## Interaction partners of N-terminally truncated FLAG-DIDO3 in human HEK293T cells

DIDO3, the longest DIDO isoform, binds serine-2-phosphorylated RNA polymerase II through its SPOC domain and also carries an N-terminal region shared with the shorter isoforms. A DIDO3 construct lacking the N-terminal region (ΔN) was transiently overexpressed with a 3xFLAG tag in HEK293T cells and pulled down with anti-FLAG beads. Its partners were compared with an empty-vector pull-down.

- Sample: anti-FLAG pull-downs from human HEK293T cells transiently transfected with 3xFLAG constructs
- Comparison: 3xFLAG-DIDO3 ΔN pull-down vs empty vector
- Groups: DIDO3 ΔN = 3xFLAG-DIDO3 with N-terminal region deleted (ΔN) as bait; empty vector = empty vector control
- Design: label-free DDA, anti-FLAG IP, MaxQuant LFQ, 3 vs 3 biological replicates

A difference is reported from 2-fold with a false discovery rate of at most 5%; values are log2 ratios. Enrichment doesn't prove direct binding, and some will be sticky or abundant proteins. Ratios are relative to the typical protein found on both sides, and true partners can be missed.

Of 858 proteins compared, 59 were enriched.

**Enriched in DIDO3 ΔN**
gene	protein_name	log2_ratio	replicates_agreeing
DIDO3_exon3		+11.1	3/3
POLR2A	DNA-directed RNA polymerase II subunit RPB1	+9.2	3/3
POLR2B	DNA-directed RNA polymerase II subunit RPB2	+8.7	3/3
ZNF768	Zinc finger protein 768	+5.2	3/3
HSPA9	Stress-70 protein, mitochondrial	+4.8	3/3
POLR2E	DNA-directed RNA polymerases I, II, and III subunit RPABC1	+4.3	3/3
HCFC1	Host cell factor 1	+4.2	3/3
KPNA1	Importin subunit alpha-5	+3.5	3/3
TOX4	TOX high mobility group box family member 4	+3.3	3/3
PPM1G	Protein phosphatase 1G	+3.1	3/3
WDR82	WD repeat-containing protein 82	+2.9	3/3
HSPA5	Endoplasmic reticulum chaperone BiP	+2.8	3/3
LEO1	RNA polymerase-associated protein LEO1	+2.4	3/3
PPP1R10	Serine/threonine-protein phosphatase 1 regulatory subunit 10	+2.4	3/3
HSPA8	Heat shock cognate 71 kDa protein	+2.4	3/3
PHF3	PHD finger protein 3	+2.4	3/3
HSPA4	Heat shock 70 kDa protein 4	+2.4	3/3
HSPA1B/HSPA1A	Heat shock 70 kDa protein 1B	+2.3	3/3
HSPA4L	Heat shock 70 kDa protein 4L	+2.2	3/3
RPRD2	Regulation of nuclear pre-mRNA domain-containing protein 2	+2.2	3/3
HSPH1	Heat shock protein 105 kDa	+2.0	3/3
SKIC8	Superkiller complex protein 8	+2.0	3/3
SET/SETSIP	Protein SET	+2.0	3/3
PPP2CA	Serine/threonine-protein phosphatase 2A catalytic subunit alpha isoform	+1.8	3/3
PPP1CA	Serine/threonine-protein phosphatase PP1-alpha catalytic subunit	+1.7	3/3
CDC73	Parafibromin	+1.7	3/3
PAF1	RNA polymerase II-associated factor 1 homolog	+1.7	3/3
PPP2R1A	Serine/threonine-protein phosphatase 2A 65 kDa regulatory subunit A alpha isoform	+1.6	3/3
SCAF4	SR-related and CTD-associated factor 4	+1.6	3/3
LRRC59	Leucine-rich repeat-containing protein 59	+1.5	3/3
C1QBP	Complement component 1 Q subcomponent-binding protein, mitochondrial	+1.4	3/3
CSNK2A1/CSNK2A3	Casein kinase II subunit alpha	+1.3	3/3
STEEP1	STING ER exit protein	+1.3	3/3
TTC1	Tetratricopeptide repeat protein 1	+1.1	3/3
PRDX4	Peroxiredoxin-4	+1.1	3/3

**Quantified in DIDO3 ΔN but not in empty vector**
gene	protein_name	replicates_detected
KPNA3	Importin subunit alpha-4	3/3
SUPT5H	Transcription elongation factor SPT5	3/3
POLR2I	DNA-directed RNA polymerase II subunit RPB9	3/3
POLR2C	DNA-directed RNA polymerase II subunit RPB3	3/3
IWS1	Protein IWS1 homolog	3/3
HCFC2	Host cell factor 2	3/3
GRPEL1	GrpE protein homolog 1, mitochondrial	3/3
POLR2H	DNA-directed RNA polymerases I, II, and III subunit RPABC3	3/3
ZNF706	Zinc finger protein 706	3/3
POLR2D	DNA-directed RNA polymerase II subunit RPB4	3/3
POLR2L	DNA-directed RNA polymerases I, II, and III subunit RPABC5	3/3
SUPT4H1	Transcription elongation factor SPT4	3/3
RPN2	Dolichyl-diphosphooligosaccharide--protein glycosyltransferase subunit 2	3/3
POLR2G	DNA-directed RNA polymerase II subunit RPB7	3/3
CACYBP	Calcyclin-binding protein	3/3
CHCHD4	Mitochondrial intermembrane space import and assembly protein 40	3/3
FAM204A	Protein FAM204A	3/3
PDS5A	Sister chromatid cohesion protein PDS5 homolog A	3/3
POLR2J3/POLR2J2/POLR2J	DNA-directed RNA polymerase II subunit RPB11-b2	3/3
GNB1/GNB4/GNB2	Guanine nucleotide-binding protein G(I)/G(S)/G(T) subunit beta-1	3/3
SF3B6	Splicing factor 3B subunit 6	3/3
CCDC47	PAT complex subunit CCDC47	3/3
USP11	Ubiquitin carboxyl-terminal hydrolase 11	3/3
USP28	Ubiquitin carboxyl-terminal hydrolase 28	3/3

RNA polymerase II subunits are strongly enriched, together with the elongation factors SPT4 and SPT5, IWS1 and the PAF1 complex (PAF1, CDC73, LEO1, SKIC8). Also enriched are the PTW/PP1 phosphatase complex subunits PPP1R10, TOX4 and WDR82, and the paralogue PHF3. Histones as a group are unchanged.